**Protein content of white adipose tissue from high-fat-diet mice (1 to 473 of 2840)**

Male C57BL/6J mice were fed a high-fat diet with 60% of calories from lard for eight months until they showed diabetic glucose intolerance. White adipose tissue was collected from animals that received no further treatment, as the reference group in a study of nicotinamide mononucleotide (NMN), a NAD+ precursor.

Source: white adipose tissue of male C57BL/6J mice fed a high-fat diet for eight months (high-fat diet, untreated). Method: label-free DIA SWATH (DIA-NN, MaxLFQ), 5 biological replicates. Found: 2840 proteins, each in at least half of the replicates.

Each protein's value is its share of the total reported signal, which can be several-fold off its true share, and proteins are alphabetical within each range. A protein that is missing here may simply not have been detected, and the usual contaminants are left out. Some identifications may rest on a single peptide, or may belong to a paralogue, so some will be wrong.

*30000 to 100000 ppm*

| gene | description |
| --- | --- |
| Alb | Albumin |
| Ca3 | Carbonic anhydrase 3 |
| Fabp4 | Fatty acid-binding protein, adipocyte |
| Hba | Hemoglobin subunit alpha |

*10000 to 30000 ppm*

| gene | description |
| --- | --- |
| Lgals1 | Galectin-1 |
| Serpind1 | Heparin cofactor 2 |
| Tf | Serotransferrin |
| Vim | Vimentin |

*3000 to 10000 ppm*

| gene | name |
| --- | --- |
| Aldoa | Fructose-bisphosphate aldolase A |
| Anxa2 | Annexin A2 |
| Anxa5 | Annexin A5 |
| Anxa6 | Annexin A6 |
| Apoa1 | Apolipoprotein A-I |
| Apoa4 | Apolipoprotein A-IV |
| Atp5f1a | ATP synthase F(1) complex subunit alpha, mitochondrial |
| Atp5f1b | ATP synthase F(1) complex catalytic subunit beta, mitochondrial |
| Cavin1 | Caveolae-associated protein 1 |
| Cavin2 | Caveolae-associated protein 2 |
| Dbi | Acyl-CoA-binding protein |
| Dcn | Decorin |
| Eef1a1 | Elongation factor 1-alpha 1 |
| Eno1 | Alpha-enolase |
| Gapdh | Glyceraldehyde-3-phosphate dehydrogenase |
| H1-0 | Histone H1.0 |
| Hadh | Hydroxyacyl-coenzyme A dehydrogenase, mitochondrial |
| Hbb-b1 | Hemoglobin subunit beta-1 |
| Hpx | Hemopexin |
| Hspa8 | Heat shock cognate 71 kDa protein |
| Lum | Lumican |
| Mdh1 | Malate dehydrogenase, cytoplasmic |
| Mdh2 | Malate dehydrogenase, mitochondrial |
| Pfn1 | Profilin-1 |
| Ppia | Peptidyl-prolyl cis-trans isomerase A |
| Prdx1 | Peroxiredoxin-1 |
| Prdx5 | Peroxiredoxin-5, mitochondrial |
| Prdx6 | Peroxiredoxin-6 |
| Scp2 | Sterol carrier protein 2 |
| Tpi1 | Triosephosphate isomerase |

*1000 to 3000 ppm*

| symbol | name |
| --- | --- |
| Acaa2 | 3-ketoacyl-CoA thiolase, mitochondrial |
| Acaca | Acetyl-CoA carboxylase 1 |
| Acadm | Medium-chain specific acyl-CoA dehydrogenase, mitochondrial |
| Acads | Short-chain specific acyl-CoA dehydrogenase, mitochondrial |
| Acat1 | Acetyl-CoA acetyltransferase, mitochondrial |
| Aco2 | Aconitate hydratase, mitochondrial |
| Acsl1 | Long-chain-fatty-acid--CoA ligase 1 |
| Adipoq | Adiponectin |
| Ahsg | Alpha-2-HS-glycoprotein |
| Ak2 | Adenylate kinase 2, mitochondrial |
| Akr1b1 | Aldo-keto reductase family 1 member B1 |
| Aldh2 | Aldehyde dehydrogenase, mitochondrial |
| Aldh6a1 | Methylmalonate-semialdehyde/malonate-semialdehyde dehydrogenase [acylating], mitochondrial |
| Anxa1 | Annexin A1 |
| Anxa3 | Annexin A3 |
| Aoc3 | Amine oxidase [copper-containing] 3 |
| Apoa2 | Apolipoprotein A-II |
| Arhgdia | Rho GDP-dissociation inhibitor 1 |
| Atox1 | Copper transport protein ATOX1 |
| Atp5po | ATP synthase peripheral stalk subunit OSCP, mitochondrial |
| Blvrb | Flavin reductase (NADPH) |
| Calr | Calreticulin |
| Cav1 | Caveolin-1 |
| Cavin3 | Caveolae-associated protein 3 |
| Cd36 | Platelet glycoprotein 4 |
| Ces1d | Carboxylesterase 1D |
| Cfl1 | Cofilin-1 |
| Cmpk1 | UMP-CMP kinase |
| Col15a1 | Collagen alpha-1(XV) chain |
| Cstb | Cystatin-B |
| Ctsb | Cathepsin B |
| Ctsd | Cathepsin D |
| Cyb5a | Cytochrome b5 |
| Cycs | Cytochrome c, somatic |
| Dctn1 | Dynactin subunit 1 |
| Ddt | D-dopachrome decarboxylase |
| Decr1 | 2,4-dienoyl-CoA reductase [(3E)-enoyl-CoA-producing], mitochondrial |
| Dld | Dihydrolipoyl dehydrogenase, mitochondrial |
| Dlst | Dihydrolipoyllysine-residue succinyltransferase component of 2-oxoglutarate dehydrogenase complex, mitochondrial |
| Echs1 | Enoyl-CoA hydratase, mitochondrial |
| Eef1b | Elongation factor 1-beta |
| Eef1d | Elongation factor 1-delta |
| Ehd2 | EH domain-containing protein 2 |
| Eno3 | Beta-enolase |
| Etfa | Electron transfer flavoprotein subunit alpha, mitochondrial |
| Etfb | Electron transfer flavoprotein subunit beta |
| Fabp5 | Fatty acid-binding protein 5 |
| Gdi2 | Rab GDP dissociation inhibitor beta |
| Gnb2 | Guanine nucleotide-binding protein G(I)/G(S)/G(T) subunit beta-2 |
| Gns | N-acetylglucosamine-6-sulfatase |
| Gpd1 | Glycerol-3-phosphate dehydrogenase [NAD(+)], cytoplasmic |
| Gpx1 | Glutathione peroxidase 1 |
| Gsn | Gelsolin |
| Gsta3 | Glutathione S-transferase A3 |
| Gstm1 | Glutathione S-transferase Mu 1 |
| Gstz1 | Maleylacetoacetate isomerase |
| H4c1 | Histone H4 |
| Hadhb | Trifunctional enzyme subunit beta, mitochondrial |
| Hnrnpa2b1 | Heterogeneous nuclear ribonucleoproteins A2/B1 |
| Hsd17b4 | Peroxisomal multifunctional enzyme type 2 |
| Hsp90b1 | Endoplasmin |
| Hspa12b | Heat shock 70 kDa protein 12B |
| Hspa5 | Endoplasmic reticulum chaperone BiP |
| Hspa9 | Stress-70 protein, mitochondrial |
| Hspb1 | Heat shock protein beta-1 |
| Hspd1 | 60 kDa heat shock protein, mitochondrial |
| Hspe1 | 10 kDa heat shock protein, mitochondrial |
| Idh1 | Isocitrate dehydrogenase [NADP] cytoplasmic |
| Idh3a | Isocitrate dehydrogenase [NAD] subunit alpha, mitochondrial |
| Igh-3 |  |
| Ighg1 |  |
| Ighm | Immunoglobulin heavy constant mu |
| Igkc | Immunoglobulin kappa constant |
| Kng1 | Kininogen-1 |
| Lama2 | Laminin subunit alpha-2 |
| Lama4 | Laminin subunit alpha-4 |
| Lamc1 | Laminin subunit gamma-1 |
| Ldha | L-lactate dehydrogenase A chain |
| Lmna | Prelamin-A/C |
| Me1 | NADP-dependent malic enzyme |
| Mgll | Monoglyceride lipase |
| Mif | Macrophage migration inhibitory factor |
| Ndufv1 | NADH dehydrogenase [ubiquinone] flavoprotein 1, mitochondrial |
| Nid1 | Nidogen-1 |
| Nid2 | Nidogen-2 |
| Ogn | Mimecan |
| P4hb | Protein disulfide-isomerase |
| Park7 | Parkinson disease protein 7 homolog |
| Pc | Pyruvate carboxylase, mitochondrial |
| Pdhb | Pyruvate dehydrogenase E1 component subunit beta, mitochondrial |
| Pdia3 | Protein disulfide-isomerase A3 |
| Pdia6 | Protein disulfide-isomerase A6 |
| Pgam1 | Phosphoglycerate mutase 1 |
| Pgk1 | Phosphoglycerate kinase 1 |
| Phgdh | D-3-phosphoglycerate dehydrogenase |
| Pkm | Pyruvate kinase PKM |
| Plin1 | Perilipin-1 |
| Plin4 | Perilipin-4 |
| Ppib | Peptidyl-prolyl cis-trans isomerase B |
| Prdx2 | Peroxiredoxin-2 |
| Prdx3 | Thioredoxin-dependent peroxide reductase, mitochondrial |
| Prelp | Prolargin |
| Ptms | Parathymosin |
| Pvalb | Parvalbumin alpha |
| Rnpep | Aminopeptidase B |
| Rplp1 | Large ribosomal subunit protein P1 |
| Rplp2 | Large ribosomal subunit protein P2 |
| Rps21 | Small ribosomal subunit protein eS21 |
| S100a10 | Protein S100-A10 |
| S100a11 | Protein S100-A11 |
| Serpina1a | Alpha-1-antitrypsin 1-1 |
| Serpina1b | Alpha-1-antitrypsin 1-2 |
| Serpina1d | Alpha-1-antitrypsin 1-4 |
| Serpina1e | Alpha-1-antitrypsin 1-5 |
| Serpina3k | Serine protease inhibitor A3K |
| Serpinc1 | Antithrombin-III |
| Serpinh1 | Serpin H1 |
| Sncg | Gamma-synuclein |
| Sod1 | Superoxide dismutase [Cu-Zn] |
| St13 | Hsc70-interacting protein |
| Stoml2 | Stomatin-like protein 2, mitochondrial |
| Svs5 | Seminal vesicle secretory protein 5 |
| Tagln2 | Transgelin-2 |
| Tkt | Transketolase |
| Tubb4b | Tubulin beta-4B chain |
| Txn | Thioredoxin |
| Vdac1 | Non-selective voltage-gated ion channel VDAC1 |
| Xdh | Xanthine dehydrogenase/oxidase |
| Ywhag | 14-3-3 protein gamma |
| Ywhaz | 14-3-3 protein zeta/delta |

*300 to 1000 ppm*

| gene | protein name |
| --- | --- |
| Abcb6 | ATP-binding cassette sub-family B member 6 |
| Abcb9 | ABC-type oligopeptide transporter ABCB9 |
| Abhd14b | Putative protein-lysine deacylase ABHD14B |
| Abhd5 | 1-acylglycerol-3-phosphate O-acyltransferase ABHD5 |
| Acaa1a | 3-ketoacyl-CoA thiolase A, peroxisomal |
| Acadl | Long-chain specific acyl-CoA dehydrogenase, mitochondrial |
| Acadvl | Very long-chain specific acyl-CoA dehydrogenase, mitochondrial |
| Actbl2 | Beta-actin-like protein 2 |
| Adh1 | Alcohol dehydrogenase 1 |
| Ahcy | Adenosylhomocysteinase |
| Ak1 | Adenylate kinase isoenzyme 1 |
| Ak3 | GTP:AMP phosphotransferase AK3, mitochondrial |
| Akr1a1 | Aldo-keto reductase family 1 member A1 |
| Akr1c13 | Aldo-keto reductase family 1 member C13 |
| Aldh1l1 | Cytosolic 10-formyltetrahydrofolate dehydrogenase |
| Aldob | Fructose-bisphosphate aldolase B |
| Anxa4 | Annexin A4 |
| Anxa7 | Annexin A7 |
| Apoc1 | Apolipoprotein C-I |
| Apoe | Apolipoprotein E |
| Apoh | Beta-2-glycoprotein 1 |
| Arhgdib | Rho GDP-dissociation inhibitor 2 |
| Arpc3 | Actin-related protein 2/3 complex subunit 3 |
| Arpc5 | Actin-related protein 2/3 complex subunit 5 |
| Asph | Aspartyl/asparaginyl beta-hydroxylase |
| Aspn | Asporin |
| Ass1 | Argininosuccinate synthase |
| Atic | Bifunctional purine biosynthesis protein ATIC |
| Atp5f1c | ATP synthase F(1) complex subunit gamma, mitochondrial |
| Atp5f1d | ATP synthase F(1) complex subunit delta, mitochondrial |
| Atp5f1e | ATP synthase F(1) complex subunit epsilon, mitochondrial |
| Atp5pd | ATP synthase peripheral stalk subunit d, mitochondrial |
| B2m | Beta-2-microglobulin |
| Bag3 | BAG family molecular chaperone regulator 3 |
| Bcat2 | Branched-chain-amino-acid aminotransferase, mitochondrial |
| Bgn | Biglycan |
| C1qb | Complement C1q subcomponent subunit B |
| Ca1 | Carbonic anhydrase 1 |
| Ca5b | Carbonic anhydrase 5B, mitochondrial |
| Calu | Calumenin |
| Capg | Macrophage-capping protein |
| Capza2 | F-actin-capping protein subunit alpha-2 |
| Capzb | F-actin-capping protein subunit beta |
| Cat | Catalase |
| Cbr1 | Carbonyl reductase [NADPH] 1 |
| Cct5 | T-complex protein 1 subunit epsilon |
| Ces1c | Carboxylesterase 1C |
| Cfd | Complement factor D |
| Cfl2 | Cofilin-2 |
| Ckb | Creatine kinase B-type |
| Ckm | Creatine kinase M-type |
| Clta | Clathrin light chain A |
| Clu | Clusterin |
| Cmbl | Carboxymethylenebutenolidase homolog |
| Cndp2 | Cytosolic non-specific dipeptidase |
| Col18a1 | Collagen alpha-1(XVIII) chain |
| Col1a1 | Collagen alpha-1(I) chain |
| Col1a2 | Collagen alpha-2(I) chain |
| Col6a1 | Collagen alpha-1(VI) chain |
| Col6a2 | Collagen alpha-2(VI) chain |
| Comt | Catechol O-methyltransferase |
| Coro1a | Coronin-1A |
| Coro1b | Coronin-1B |
| Cotl1 | Coactosin-like protein |
| Cox4i1 | Cytochrome c oxidase subunit 4 isoform 1, mitochondrial |
| Cox5a | Cytochrome c oxidase subunit 5A, mitochondrial |
| Cox5b | Cytochrome c oxidase subunit 5B, mitochondrial |
| Cox6b1 | Cytochrome c oxidase subunit 6B1 |
| Cox6c | Cytochrome c oxidase subunit 6C |
| Cp | Ceruloplasmin |
| Cps1 | Carbamoyl-phosphate synthase [ammonia], mitochondrial |
| Crip1 | Cysteine-rich protein 1 |
| Cs | Citrate synthase, mitochondrial |
| Csad | Cysteine sulfinic acid decarboxylase |
| Cuta | Protein CutA |
| Dctn2 | Dynactin subunit 2 |
| Ddx3y | ATP-dependent RNA helicase DDX3Y |
| Dennd2a | DENN domain-containing protein 2A |
| Dlat | Dihydrolipoyllysine-residue acetyltransferase component of pyruvate dehydrogenase complex, mitochondrial |
| Dmd | Dystrophin |
| Dpt | Dermatopontin |
| Dpysl2 | Dihydropyrimidinase-related protein 2 |
| Dstn | Destrin |
| Ech1 | Delta(3,5)-Delta(2,4)-dienoyl-CoA isomerase, mitochondrial |
| Echdc1 | Ethylmalonyl-CoA decarboxylase |
| Eea1 | Early endosome antigen 1 |
| Eef2 | Elongation factor 2 |
| Eif4a1 | Eukaryotic initiation factor 4A-I |
| Eno2 | Gamma-enolase |
| Eppk1 | Epiplakin |
| Erp29 | Endoplasmic reticulum resident protein 29 |
| F13a1 | Coagulation factor XIII A chain |
| Fabp1 | Fatty acid-binding protein, liver |
| Fah | Fumarylacetoacetase |
| Fasn | Fatty acid synthase |
| Fbn1 | Fibrillin-1 |
| Fetub | Fetuin-B |
| Fga | Fibrinogen alpha chain |
| Fgb | Fibrinogen beta chain |
| Fgg | Fibrinogen gamma chain |
| Fh | Fumarate hydratase, mitochondrial |
| Fhl1 | Four and a half LIM domains protein 1 |
| Fkbp1a | Peptidyl-prolyl cis-trans isomerase FKBP1A |
| Fkbp2 | Peptidyl-prolyl cis-trans isomerase FKBP2 |
| Flna | Filamin-A |
| Ftl1 | Ferritin light chain 1 |
| G6pdx | Glucose-6-phosphate 1-dehydrogenase X |
| Gatd3 | Glutamine amidotransferase-like class 1 domain-containing protein 3, mitochondrial |
| Gc | Vitamin D-binding protein |
| Gda | Guanine deaminase |
| Glo1 | Lactoylglutathione lyase |
| Glrx3 | Glutaredoxin-3 |
| Glud1 | Glutamate dehydrogenase 1, mitochondrial |
| Glul | Glutamine synthetase |
| Gmfb | Glia maturation factor beta |
| Gnb1 | Guanine nucleotide-binding protein G(I)/G(S)/G(T) subunit beta-1 |
| Gpi | Glucose-6-phosphate isomerase |
| Gpt | Alanine aminotransferase 1 |
| Gpx3 | Glutathione peroxidase 3 |
| Gpx4 | Phospholipid hydroperoxide glutathione peroxidase GPX4 |
| Grhpr | Glyoxylate reductase/hydroxypyruvate reductase |
| Gsto1 | Glutathione S-transferase omega-1 |
| Hadha | Trifunctional enzyme subunit alpha, mitochondrial |
| Hagh | Hydroxyacylglutathione hydrolase, mitochondrial |
| Hebp1 | Heme-binding protein 1 |
| Hibadh | 3-hydroxyisobutyrate dehydrogenase, mitochondrial |
| Hibch | 3-hydroxyisobutyryl-CoA hydrolase, mitochondrial |
| Hint1 | Adenosine 5'-monophosphoramidase HINT1 |
| Hnrnpa3 | Heterogeneous nuclear ribonucleoprotein A3 |
| Hnrnpab | Heterogeneous nuclear ribonucleoprotein A/B |
| Hnrnpc | Heterogeneous nuclear ribonucleoproteins C1/C2 |
| Hnrnpd | Heterogeneous nuclear ribonucleoprotein D0 |
| Hnrnpk | Heterogeneous nuclear ribonucleoprotein K |
| Hnrnpu | Heterogeneous nuclear ribonucleoprotein U |
| Hp | Haptoglobin |
| Hrg | Histidine-rich glycoprotein |
| Hsd17b10 | 3-hydroxyacyl-CoA dehydrogenase type-2 |
| Hsp90aa1 | Heat shock protein HSP 90-alpha |
| Hsp90ab1 | Heat shock protein HSP 90-beta |
| Hspg2 | Basement membrane-specific heparan sulfate proteoglycan core protein |
| Hyou1 | Hypoxia up-regulated protein 1 |
| Idh2 | Isocitrate dehydrogenase [NADP], mitochondrial |
| Idh3g | Isocitrate dehydrogenase [NAD] subunit gamma 1, mitochondrial |
| Igk-V19-17 |  |
| Ivd | Isovaleryl-CoA dehydrogenase, mitochondrial |
| Lactb2 | Endoribonuclease LACTB2 |
| Lamb1 | Laminin subunit beta-1 |
| Lamb2 | Laminin subunit beta-2 |
| Lamtor5 | Ragulator complex protein LAMTOR5 |
| Lap3 | Cytosol aminopeptidase |
| Lasp1 | LIM and SH3 domain protein 1 |
| Lcp1 | Plastin-2 |
| Lgals3 | Galectin-3 |
| Lgals3bp | Galectin-3-binding protein |
| Lipe | Hormone-sensitive lipase |
| Lmnb1 | Lamin-B1 |
| Lrpap1 | Alpha-2-macroglobulin receptor-associated protein |
| Mbp | Myelin basic protein |
| Mcam | Cell surface glycoprotein MUC18 |
| Mccc2 | Methylcrotonoyl-CoA carboxylase beta chain, mitochondrial |
| Mpp1 | 55 kDa erythrocyte membrane protein |
| Msn | Moesin |
| Mtco2 | Cytochrome c oxidase subunit 2 |
| Mug1 | Murinoglobulin-1 |
| Mycbp | c-Myc-binding protein |
| Myl12b | Myosin regulatory light chain 12B |
| Myl6 | Myosin light polypeptide 6 |
| Mylk | Myosin light chain kinase, smooth muscle |
| Myo1c | Unconventional myosin-Ic |
| Myom1 | Myomesin-1 |
| Nap1l1 | Nucleosome assembly protein 1-like 1 |
| Ncl | Nucleolin |
| Ndufa4 | Cytochrome c oxidase subunit NDUFA4 |
| Ndufa5 | NADH dehydrogenase [ubiquinone] 1 alpha subcomplex subunit 5 |
| Ndufa6 | NADH dehydrogenase [ubiquinone] 1 alpha subcomplex subunit 6 |
| Ndufb10 | NADH dehydrogenase [ubiquinone] 1 beta subcomplex subunit 10 |
| Ndufs1 | NADH-ubiquinone oxidoreductase 75 kDa subunit, mitochondrial |
| Ndufs8 | NADH dehydrogenase [ubiquinone] iron-sulfur protein 8, mitochondrial |
| Ndufv2 | NADH dehydrogenase [ubiquinone] flavoprotein 2, mitochondrial |
| Nexn | Nexilin |
| Nme2 | Nucleoside diphosphate kinase B |
| Nop56 | Nucleolar protein 56 |
| Nutf2 | Nuclear transport factor 2 |
| Odf3b |  |
| Oxct1 | Succinyl-CoA:3-ketoacid coenzyme A transferase 1, mitochondrial |
| Pabpc1 | Polyadenylate-binding protein 1 |
| Pafah1b2 | Platelet-activating factor acetylhydrolase IB subunit alpha2 |
| Pcbp1 | Poly(rC)-binding protein 1 |
| Pcca | Propionyl-CoA carboxylase alpha chain, mitochondrial |
| Pdha1 | Pyruvate dehydrogenase E1 component subunit alpha, somatic form, mitochondrial |
| Pdia4 | Protein disulfide-isomerase A4 |
| Pebp1 | Phosphatidylethanolamine-binding protein 1 |
| Pgd | 6-phosphogluconate dehydrogenase, decarboxylating |
| Pgls | 6-phosphogluconolactonase |
| Pgrmc1 | Membrane-associated progesterone receptor component 1 |
| Phb |  |
| Phb2 | Prohibitin-2 |
| Plg | Plasminogen |
| Pnp | Purine nucleoside phosphorylase |
| Por | NADPH--cytochrome P450 reductase |
| Ppa1 | Inorganic pyrophosphatase |
| Prdx4 | Peroxiredoxin-4 |
| Prkar2b | cAMP-dependent protein kinase type II-beta regulatory subunit |
| Prkcsh | Glucosidase 2 subunit beta |
| Prxl2a | Peroxiredoxin-like 2A |
| Psat1 | Phosphoserine aminotransferase |
| Psma1 | Proteasome subunit alpha type-1 |
| Psma2 | Proteasome subunit alpha type-2 |
| Psma4 | Proteasome subunit alpha type-4 |
| Psma5 | Proteasome subunit alpha type-5 |
| Psma6 | Proteasome subunit alpha type-6 |
| Psma7 | Proteasome subunit alpha type-7 |
| Psmb4 | Proteasome subunit beta type-4 |
| Psme1 | Proteasome activator complex subunit 1 |
| Ptbp1 | Polypyrimidine tract-binding protein 1 |
| Ptges3 | Prostaglandin E synthase 3 |
| Ptpn11 | Tyrosine-protein phosphatase non-receptor type 11 |
| Pura | Transcriptional activator protein Pur-alpha |
| Pzp | Pregnancy zone protein |
| Rab15 | Ras-related protein Rab-15 |
| Rab7a | Ras-related protein Rab-7a |
| Rack1 | Small ribosomal subunit protein RACK1 |
| Ran | GTP-binding nuclear protein Ran |
| Rbp4 | Retinol-binding protein 4 |
| Retn | Resistin |
| Rgn | Regucalcin |
| Rida | 2-iminobutanoate/2-iminopropanoate deaminase |
| Rnh1 | Ribonuclease inhibitor |
| Rpl12 | Large ribosomal subunit protein uL11 |
| Rpl22 | Large ribosomal subunit protein eL22 |
| Rpl23 | Large ribosomal subunit protein uL14 |
| Rpl30 | Large ribosomal subunit protein eL30 |
| Rpl4 | Large ribosomal subunit protein uL4 |
| Rps12 | Small ribosomal subunit protein eS12 |
| Rps16 | Small ribosomal subunit protein uS9 |
| Rps19 | Small ribosomal subunit protein eS19 |
| Rps20 | Small ribosomal subunit protein uS10 |
| Rps25 | Small ribosomal subunit protein eS25 |
| Rps28 | Small ribosomal subunit protein eS28 |
| Rps4x | Small ribosomal subunit protein eS4 |
| Rps7 | Small ribosomal subunit protein eS7 |
| Rpsa | Small ribosomal subunit protein uS2 |
| Rsu1 | Ras suppressor protein 1 |
| S100a4 | Protein S100-A4 |
| S100a6 | Protein S100-A6 |
| Sdha | Succinate dehydrogenase [ubiquinone] flavoprotein subunit, mitochondrial |
| Sdhb | Succinate dehydrogenase [ubiquinone] iron-sulfur subunit, mitochondrial |
| Selenbp1 | Methanethiol oxidase |
| Septin2 | Septin-2 |
| Septin7 | Septin-7 |
| Serpina1c | Alpha-1-antitrypsin 1-3 |
| Serpinb1a | Leukocyte elastase inhibitor A |
| Sh3bgrl | Adapter Sh3bgrl |
| Sh3bgrl3 | SH3 domain-binding glutamic acid-rich-like protein 3 |
| Sh3glb2 | Endophilin-B2 |
| Slc25a5 | ADP/ATP translocase 2 |
| Snx3 | Sorting nexin-3 |
| Sod2 | Superoxide dismutase [Mn], mitochondrial |
| Sod3 | Extracellular superoxide dismutase [Cu-Zn] |
| Sorbs1 | Sorbin and SH3 domain-containing protein 1 |
| Sord | Sorbitol dehydrogenase |
| Spr | Sepiapterin reductase |
| Sptan1 | Spectrin alpha chain, non-erythrocytic 1 |
| Sptbn1 | Spectrin beta chain, non-erythrocytic 1 |
| Sri | Sorcin |
| Srm | Spermidine synthase |
| Srsf3 | Serine/arginine-rich splicing factor 3 |
| Stip1 | Stress-induced-phosphoprotein 1 |
| Stx12 | Syntaxin-12 |
| Sucla2 | Succinate--CoA ligase [ADP-forming] subunit beta, mitochondrial |
| Suclg1 | Succinate--CoA ligase [ADP/GDP-forming] subunit alpha, mitochondrial |
| Svs6 | Seminal vesicle secretory protein 6 |
| Syncrip | Heterogeneous nuclear ribonucleoprotein Q |
| Tagln | Transgelin |
| Taldo1 | Transaldolase |
| Tcp1 | T-complex protein 1 subunit alpha |
| Tln1 | Talin-1 |
| Tollip | Toll-interacting protein |
| Tpt1 | Translationally-controlled tumor protein |
| Trap1 | Heat shock protein 75 kDa, mitochondrial |
| Ttr | Transthyretin |
| Tubb5 | Tubulin beta-5 chain |
| Tufm | Elongation factor Tu, mitochondrial |
| Txndc12 | Thioredoxin domain-containing protein 12 |
| Txndc17 | Thioredoxin domain-containing protein 17 |
| Txnl1 | Thioredoxin-like protein 1 |
| Ube2l3 | Ubiquitin-conjugating enzyme E2 L3 |
| Ube2n | Ubiquitin-conjugating enzyme E2 N |
| Ufm1 | Ubiquitin-fold modifier 1 |
| Uqcrb | Cytochrome b-c1 complex subunit 7 |
| Uqcrc1 | Cytochrome b-c1 complex subunit 1, mitochondrial |
| Uqcrc2 | Cytochrome b-c1 complex subunit 2, mitochondrial |
| Uqcrfs1 | Cytochrome b-c1 complex subunit Rieske, mitochondrial |
| Uqcrh | Cytochrome b-c1 complex subunit 6, mitochondrial |
| Usp5 | Ubiquitin carboxyl-terminal hydrolase 5 |
| Vapb | Vesicle-associated membrane protein-associated protein B |
| Vat1 | Synaptic vesicle membrane protein VAT-1 homolog |
| Vcl | Vinculin |
| Vcp | Transitional endoplasmic reticulum ATPase |
| Vdac2 | Non-selective voltage-gated ion channel VDAC2 |
| Vps29 | Vacuolar protein sorting-associated protein 29 |
| Vwa5a | von Willebrand factor A domain-containing protein 5A |
| Wdr1 | WD repeat-containing protein 1 |
| Ywhab | 14-3-3 protein beta/alpha |
| Ywhae | 14-3-3 protein epsilon |

Adipocyte proteins such as Fabp4, carbonic anhydrase 3, Plin4, Gpd1 and the caveolae proteins Cavin1–3 rank highly. Albumin, hemoglobin, transferrin, hemopexin and apolipoproteins are also abundant, because fat is well vascularised and holds blood and interstitial plasma. Extracellular matrix proteins such as lumican and decorin reflect the stromal part of the tissue.